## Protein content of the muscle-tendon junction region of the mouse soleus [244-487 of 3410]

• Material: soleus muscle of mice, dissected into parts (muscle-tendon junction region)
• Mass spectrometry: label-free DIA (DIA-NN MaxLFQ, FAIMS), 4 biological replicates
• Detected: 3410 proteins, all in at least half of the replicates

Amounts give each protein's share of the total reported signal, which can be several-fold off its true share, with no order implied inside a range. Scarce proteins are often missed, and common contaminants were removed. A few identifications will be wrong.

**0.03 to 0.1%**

| Gene | Accession | Protein name |
| --- | --- | --- |
| Ablim1 | Q8K4G5 | Actin-binding LIM protein 1 |
| Acadsb | Q9DBL1 | Short/branched chain specific acyl-CoA dehydrogenase, mitochondrial |
| Acot2 | Q9QYR9 | Acyl-coenzyme A thioesterase 2, mitochondrial |
| Actbl2 | Q8BFZ3 | Beta-actin-like protein 2 |
| Actg2 | P63268 | Actin, gamma-enteric smooth muscle |
| Actn4 | P57780 | Alpha-actinin-4 |
| Adprhl1 | Q8BGK2 | Inactive ADP-ribosyltransferase ARH2 |
| Adsl | P54822 | Adenylosuccinate lyase |
| Aldh4a1 | Q8CHT0 | Delta-1-pyrroline-5-carboxylate dehydrogenase, mitochondrial |
| Ampd1 | Q3V1D3 | AMP deaminase 1 |
| Ankrd2 | Q9WV06 | Ankyrin repeat domain-containing protein 2 |
| Anxa5 | P48036 | Annexin A5 |
| Arpp19 | P56212 | cAMP-regulated phosphoprotein 19 |
| Atp1a2 | Q6PIE5 | Sodium/potassium-transporting ATPase subunit alpha-2 |
| Calr | P14211 | Calreticulin |
| Calu | O35887 | Calumenin |
| Canx | P35564 | Calnexin |
| Capza2 | P47754 | F-actin-capping protein subunit alpha-2 |
| Capzb | P47757 | F-actin-capping protein subunit beta |
| Cavin2 | Q63918 | Caveolae-associated protein 2 |
| Cltb | Q6IRU5 | Clathrin light chain B |
| Coq8a | Q60936 | Atypical kinase COQ8A, mitochondrial |
| Dlst | Q9D2G2 | Dihydrolipoyllysine-residue succinyltransferase component of 2-oxoglutarate dehydrogenase complex, mitochondrial |
| Dmd | P11531 | Dystrophin |
| Dnaja4 | Q9JMC3 | DnaJ homolog subfamily A member 4 |
| Ech1 | O35459 | Delta(3,5)-Delta(2,4)-dienoyl-CoA isomerase, mitochondrial |
| Elob | P62869 | Elongin-B |
| Fundc2 | Q9D6K8 | FUN14 domain-containing protein 2 |
| Gpd1 | P13707 | Glycerol-3-phosphate dehydrogenase [NAD(+)], cytoplasmic |
| Gpx3 | P46412 | Glutathione peroxidase 3 |
| Hibadh | Q99L13 | 3-hydroxyisobutyrate dehydrogenase, mitochondrial |
| Hk2 | O08528 | Hexokinase-2 |
| Hnrnpu | Q8VEK3 | Heterogeneous nuclear ribonucleoprotein U |
| Hsd17b10 | O08756 | 3-hydroxyacyl-CoA dehydrogenase type-2 |
| Hspb6 | Q5EBG6 | Heat shock protein beta-6 |
| Khdc4 | Q3TCX3 | KH homology domain-containing protein 4 |
| Lama2 | Q60675 | Laminin subunit alpha-2 |
| Lgals1 | P16045 | Galectin-1 |
| Lypla1 | P97823 | Acyl-protein thioesterase 1 |
| Mecom | P14404 | Histone-lysine N-methyltransferase MECOM |
| Micos13 | Q8R404 | MICOS complex subunit MIC13 |
| Msn | P26041 | Moesin |
| Myh9 | Q8VDD5 | Myosin-9 |
| Nampt | Q99KQ4 | Nicotinamide phosphoribosyltransferase |
| Ncl | P09405 | Nucleolin |
| Ndufa12 | Q7TMF3 | NADH dehydrogenase [ubiquinone] 1 alpha subcomplex subunit 12 |
| Ndufa3 | Q9CQ91 | NADH dehydrogenase [ubiquinone] 1 alpha subcomplex subunit 3 |
| Ndufa6 | Q9CQZ5 | NADH dehydrogenase [ubiquinone] 1 alpha subcomplex subunit 6 |
| Ndufb10 | Q9DCS9 | NADH dehydrogenase [ubiquinone] 1 beta subcomplex subunit 10 |
| Ndufb5 | Q9CQH3 | NADH dehydrogenase [ubiquinone] 1 beta subcomplex subunit 5, mitochondrial |
| Ndufb8 | Q9D6J5 | NADH dehydrogenase [ubiquinone] 1 beta subcomplex subunit 8, mitochondrial |
| Ndufs2 | Q91WD5 | NADH dehydrogenase [ubiquinone] iron-sulfur protein 2, mitochondrial |
| Ndufs5 | Q99LY9 | NADH dehydrogenase [ubiquinone] iron-sulfur protein 5 |
| Ndufs6 | P52503 | NADH dehydrogenase [ubiquinone] iron-sulfur protein 6, mitochondrial |
| Ndufv3 | Q8BK30 | NADH dehydrogenase [ubiquinone] flavoprotein 3, mitochondrial |
| Nedd8 | P29595 | Ubiquitin-like protein NEDD8 |
| Nipsnap2 | O55126 | Protein NipSnap homolog 2 |
| Nit2 | Q9JHW2 | Omega-amidase NIT2 |
| Npepps | Q11011 | Puromycin-sensitive aminopeptidase |
| Nqo1 | Q64669 | NAD(P)H dehydrogenase [quinone] 1 |
| Nrap | Q80XB4 | Nebulin-related-anchoring protein |
| Nup85 | Q8R480 | Nuclear pore complex protein Nup85 |
| P4hb | P09103 | Protein disulfide-isomerase |
| Pcca | Q91ZA3 | Propionyl-CoA carboxylase alpha chain, mitochondrial |
| Pdhx | Q8BKZ9 | Pyruvate dehydrogenase protein X component, mitochondrial |
| Pdia3 | P27773 | Protein disulfide-isomerase A3 |
| Pdlim7 | Q3TJD7 | PDZ and LIM domain protein 7 |
| Pfn2 | Q9JJV2 | Profilin-2 |
| Pgls | Q9CQ60 | 6-phosphogluconolactonase |
| Phb1 | P67778 | Prohibitin 1 |
| Phb2 | O35129 | Prohibitin-2 |
| Ppib | P24369 | Peptidyl-prolyl cis-trans isomerase B |
| Ppp1r12b | Q8BG95 | Protein phosphatase 1 regulatory subunit 12B |
| Ppp2r1a | Q76MZ3 | Serine/threonine-protein phosphatase 2A 65 kDa regulatory subunit A alpha isoform |
| Prdx3 | P20108 | Thioredoxin-dependent peroxide reductase, mitochondrial |
| Prkacb | P68181 | cAMP-dependent protein kinase catalytic subunit beta |
| Psma7 | Q9Z2U0 | Proteasome subunit alpha type-7 |
| Pura | P42669 | Transcriptional activator protein Pur-alpha |
| Qdpr | Q8BVI4 | Dihydropteridine reductase |
| Rab11b | P46638 | Ras-related protein Rab-11B |
| Ran | P62827 | GTP-binding nuclear protein Ran |
| Rpl17 | Q9CPR4 | Large ribosomal subunit protein uL22 |
| Rpl22 | P67984 | Large ribosomal subunit protein eL22 |
| Rpl23 | P62830 | Large ribosomal subunit protein uL14 |
| Rpl23a | P62751 | Large ribosomal subunit protein uL23 |
| Rpl26 | P61255 | Large ribosomal subunit protein uL24 |
| Rpl27a | P14115 | Large ribosomal subunit protein uL15 |
| Rpl30 | P62889 | Large ribosomal subunit protein eL30 |
| Rpl38 | Q9JJI8 | Large ribosomal subunit protein eL38 |
| Rpl4 | Q9D8E6 | Large ribosomal subunit protein uL4 |
| Rpl5 | P47962 | Large ribosomal subunit protein uL18 |
| Rpl6 | P47911 | Large ribosomal subunit protein eL6 |
| Rps11 | P62281 | Small ribosomal subunit protein uS17 |
| Rps14 | P62264 | Small ribosomal subunit protein uS11 |
| Rps16 | P14131 | Small ribosomal subunit protein uS9 |
| Rps18 | P62270 | Small ribosomal subunit protein uS13 |
| Rps23 | P62267 | Small ribosomal subunit protein uS12 |
| Rps25 | P62852 | Small ribosomal subunit protein eS25 |
| Rps3 | P62908 | Small ribosomal subunit protein uS3 |
| Rps3a | P97351 | Small ribosomal subunit protein eS1 |
| Rps7 | P62082 | Small ribosomal subunit protein eS7 |
| S100a4 | P07091 | Protein S100-A4 |
| Serpinb6 | Q60854 | Serpin B6 |
| Sh3bgr | Q9WUZ7 | SH3 domain-binding glutamic acid-rich protein |
| Slc25a11 | Q9CR62 | Mitochondrial 2-oxoglutarate/malate carrier protein |
| Smpx | Q9DC77 | Small muscular protein |
| Smtnl1 | Q99LM3 | Smoothelin-like protein 1 |
| Sptbn1 | Q62261 | Spectrin beta chain, non-erythrocytic 1 |
| Synpo | Q8CC35 | Synaptopodin |
| Tfam | P40630 | Transcription factor A, mitochondrial |
| Thbs4 | Q9Z1T2 | Thrombospondin-4 |
| Tnnc2 | P20801 | Troponin C, skeletal muscle |
| Tomm20 | Q9DCC8 | Mitochondrial import receptor subunit TOM20 homolog |
| Trim72 | Q1XH17 | Tripartite motif-containing protein 72 |
| Ttr | P07309 | Transthyretin |
| Uba1 | Q02053 | Ubiquitin-like modifier-activating enzyme 1 |
| Ubb/Ubc/Rps27a/… | P0CG49 | Polyubiquitin-B |
| Ube2n | P61089 | Ubiquitin-conjugating enzyme E2 N |
| Uchl1 | Q9R0P9 | Ubiquitin carboxyl-terminal hydrolase isozyme L1 |
| Vapb | Q9QY76 | Vesicle-associated membrane protein-associated protein B |
| Vcp | Q01853 | Transitional endoplasmic reticulum ATPase |

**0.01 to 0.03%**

| Symbol | Accession | Protein |
| --- | --- | --- |
| Aamdc | Q8R0P4 | Mth938 domain-containing protein |
| Acads | Q07417 | Short-chain specific acyl-CoA dehydrogenase, mitochondrial |
| Actn1 | Q7TPR4 | Alpha-actinin-1 |
| Actn3 | O88990 | Alpha-actinin-3 |
| Actr1b | Q8R5C5 | Beta-centractin |
| Adk | P55264 | Adenosine kinase |
| Aifm1 | Q9Z0X1 | Apoptosis-inducing factor 1, mitochondrial |
| Ak2 | Q9WTP6 | Adenylate kinase 2, mitochondrial |
| Angptl2 | Q9R045 | Angiopoietin-related protein 2 |
| Anxa1 | P10107 | Annexin A1 |
| Apool | Q78IK4 | MICOS complex subunit Mic27 |
| Arl6ip5 | Q8R5J9 | PRA1 family protein 3 |
| Atp1a1 | Q8VDN2 | Sodium/potassium-transporting ATPase subunit alpha-1 |
| Bag3 | Q9JLV1 | BAG family molecular chaperone regulator 3 |
| Bdh1 | Q80XN0 | D-beta-hydroxybutyrate dehydrogenase, mitochondrial |
| Bin1 | O08539 | Myc box-dependent-interacting protein 1 |
| Camk2d | Q6PHZ2 | Calcium/calmodulin-dependent protein kinase type II subunit delta |
| Cap2 | Q9CYT6 | Adenylyl cyclase-associated protein 2 |
| Casq1 | O09165 | Calsequestrin-1 |
| Cat | P24270 | Catalase |
| Cavin4 | A2AMM0 | Caveolae-associated protein 4 |
| Cbr1 | P48758 | Carbonyl reductase [NADPH] 1 |
| Cct8 | P42932 | T-complex protein 1 subunit theta |
| Cdh13 | Q9WTR5 | Cadherin-13 |
| Cilp2 | D3Z7H8 | Cartilage intermediate layer protein 2 |
| Clip1 | Q922J3 | CAP-Gly domain-containing linker protein 1 |
| Col11a2 | Q64739 | Collagen alpha-2(XI) chain |
| Col5a2 | Q3U962 | Collagen alpha-2(V) chain |
| Col6a2 | Q02788 | Collagen alpha-2(VI) chain |
| Coq9 | Q8K1Z0 | Ubiquinone biosynthesis protein COQ9, mitochondrial |
| Cpt1b | Q924X2 | Carnitine O-palmitoyltransferase 1, muscle isoform |
| Cyb5r1 | Q9DB73 | NADH-cytochrome b5 reductase 1 |
| Dbt | P53395 | Lipoamide acyltransferase component of branched-chain alpha-keto acid dehydrogenase complex, mitochondrial |
| Ddt | O35215 | D-dopachrome decarboxylase |
| Dync1h1 | Q9JHU4 | Cytoplasmic dynein 1 heavy chain 1 |
| Eci2 | Q9WUR2 | Enoyl-CoA delta isomerase 2 |
| Eef1b | O70251 | Elongation factor 1-beta |
| Eef1g | Q9D8N0 | Elongation factor 1-gamma |
| Ehd4 | Q9EQP2 | EH domain-containing protein 4 |
| Eif2s2 | Q99L45 | Eukaryotic translation initiation factor 2 subunit 2 |
| Ephx2 | P34914 | Bifunctional epoxide hydrolase 2 |
| Eprs1 | Q8CGC7 | Bifunctional glutamate/proline--tRNA ligase |
| Exoc4 | O35382 | Exocyst complex component 4 |
| Fga | E9PV24 | Fibrinogen alpha chain |
| Flna | Q8BTM8 | Filamin-A |
| Fth1 | P09528 | Ferritin heavy chain |
| Fus | P56959 | RNA-binding protein FUS |
| Gbe1 | Q9D6Y9 | 1,4-alpha-glucan-branching enzyme |
| Glrx3 | Q9CQM9 | Glutaredoxin-3 |
| Glud1 | P26443 | Glutamate dehydrogenase 1, mitochondrial |
| Gsn | P13020 | Gelsolin |
| Gstk1 | Q9DCM2 | Glutathione S-transferase kappa 1 |
| Gstm2 | P15626 | Glutathione S-transferase Mu 2 |
| Gys1 | Q9Z1E4 | Glycogen [starch] synthase, muscle |
| Hibch | Q8QZS1 | 3-hydroxyisobutyryl-CoA hydrolase, mitochondrial |
| Hnrnpk | P61979 | Heterogeneous nuclear ribonucleoprotein K |
| Hsdl2 | Q2TPA8 | Hydroxysteroid dehydrogenase-like protein 2 |
| Hspa5 | P20029 | Endoplasmic reticulum chaperone BiP |
| Hspb8 | Q9JK92 | Heat shock protein beta-8 |
| Ighg2b | P01867 | Immunoglobulin heavy constant gamma 2B |
| Itpa | Q9D892 | Inosine triphosphate pyrophosphatase |
| Jsrp1 | Q3MI48 | Junctional sarcoplasmic reticulum protein 1 |
| Kpna3 | O35344 | Importin subunit alpha-4 |
| Lamc1 | P02468 | Laminin subunit gamma-1 |
| Lamtor1 | Q9CQ22 | Ragulator complex protein LAMTOR1 |
| Lmnb1 | P14733 | Lamin-B1 |
| Lmod3 | E9QA62 | Leiomodin-3 |
| Lrpprc | Q6PB66 | Leucine-rich PPR motif-containing protein, mitochondrial |
| Mvp | Q9EQK5 | Major vault protein |
| Mybpc2 | Q5XKE0 | Myosin-binding protein C, fast-type |
| Myh6 | Q02566 | Myosin-6 |
| Nadk2 | Q8C5H8 | NAD kinase 2, mitochondrial |
| Ndufa9 | Q9DC69 | NADH dehydrogenase [ubiquinone] 1 alpha subcomplex subunit 9, mitochondrial |
| Nfasc | Q810U3 | Neurofascin |
| Npm1 | Q61937 | Nucleophosmin |
| Nt5c3a | Q9D020 | Cytosolic 5'-nucleotidase 3A |
| Nucks1 | Q80XU3 | Nuclear ubiquitous casein and cyclin-dependent kinase substrate 1 |
| Oxsr1 | Q6P9R2 | Serine/threonine-protein kinase OSR1 |
| Pcbp1 | P60335 | Poly(rC)-binding protein 1 |
| Pcmt1 | P23506 | Protein-L-isoaspartate(D-aspartate) O-methyltransferase |
| Pdk2 | Q9JK42 | [Pyruvate dehydrogenase (acetyl-transferring)] kinase isozyme 2, mitochondrial |
| Pfn1 | P62962 | Profilin-1 |
| Pgd | Q9DCD0 | 6-phosphogluconate dehydrogenase, decarboxylating |
| Phpt1 | Q9DAK9 | 14 kDa phosphohistidine phosphatase |
| Ppid | Q9CR16 | Peptidyl-prolyl cis-trans isomerase D |
| Ppif | Q99KR7 | Peptidyl-prolyl cis-trans isomerase F, mitochondrial |
| Psma1 | Q9R1P4 | Proteasome subunit alpha type-1 |
| Psma4 | Q9R1P0 | Proteasome subunit alpha type-4 |
| Ptgr2 | Q8VDQ1 | Prostaglandin reductase 2 |
| Pvalb | P32848 | Parvalbumin alpha |
| Rala | P63321 | Ras-related protein Ral-A |
| Rap1b | Q99JI6 | Ras-related protein Rap-1b |
| Rpl18a | P62717 | Large ribosomal subunit protein eL20 |
| Rpl34 | Q9D1R9 | Large ribosomal subunit protein eL34 |
| Rpl35 | Q6ZWV7 | Large ribosomal subunit protein uL29 |
| Rpl36a | P83882 | Large ribosomal subunit protein eL42 |
| Rps27l | Q6ZWY3 | Small ribosomal subunit protein eS27-like |
| Rps4x | P62702 | Small ribosomal subunit protein eS4 |
| Ryr1 | E9PZQ0 | Ryanodine receptor 1 |
| Sbk2 | P0C5K1 | Serine/threonine-protein kinase SBK2 |
| Scp2 | P32020 | Sterol carrier protein 2 |
| Selenbp1 | P17563 | Methanethiol oxidase |
| Serpina1d | Q00897 | Alpha-1-antitrypsin 1-4 |
| Skp1 | Q9WTX5 | S-phase kinase-associated protein 1 |
| Slc25a5 | P51881 | ADP/ATP translocase 2 |
| Slmap | Q3URD3 | Sarcolemmal membrane-associated protein |
| Snta1 | Q61234 | Alpha-1-syntrophin |
| Speg | Q62407 | Striated muscle-specific serine/threonine-protein kinase |
| Sptan1 | P16546 | Spectrin alpha chain, non-erythrocytic 1 |
| Sptb | P15508 | Spectrin beta chain, erythrocytic |
| Stip1 | Q60864 | Stress-induced-phosphoprotein 1 |
| Taldo1 | Q93092 | Transaldolase |
| Tmem109 | Q3UBX0 | Voltage-gated monoatomic cation channel TMEM109 |
| Tppp3 | Q9CRB6 | Tubulin polymerization-promoting protein family member 3 |
| Tpt1 | P63028 | Translationally-controlled tumor protein |
| Trdn | E9Q9K5 | Triadin |
| Tuba4a | P68368 | Tubulin alpha-4A chain |
| Txndc17 | Q9CQM5 | Thioredoxin domain-containing protein 17 |
| Ube2v1 | Q9CZY3 | Ubiquitin-conjugating enzyme E2 variant 1 |
| Vapa | Q9WV55 | Vesicle-associated membrane protein-associated protein A |
| Vcl | Q64727 | Vinculin |
| Xirp1 | O70373 | Xin actin-binding repeat-containing protein 1 |
| Ybx3 | Q9JKB3 | Y-box-binding protein 3 |